== Eukaryotic translation initiation factor 3 subunit CLU1/TIF31 (RHTO_05090) in Rhodotorula toruloides ==

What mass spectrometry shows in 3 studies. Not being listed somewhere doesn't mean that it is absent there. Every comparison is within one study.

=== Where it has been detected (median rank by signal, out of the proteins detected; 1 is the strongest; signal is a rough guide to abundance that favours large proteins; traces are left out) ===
- cultured cells | rank 760 of 2800 (3 studies, 280 to 860)

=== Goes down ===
- Rhodotorula toruloides CBS 14 cells grown in batch bioreactor cultures under nitrogen limitation | xylose vs glucose as sole carbon source | 1.7x (n=3)
- Rhodotorula toruloides cells grown on xylose in batch bioreactors | 120 h stationary phase vs 48 h exponential phase | 1.7x (n=3)
- Rhodotorula toruloides cells grown on xylose in batch bioreactors | 168 h late stationary phase vs 48 h exponential phase | 1.6x (n=3)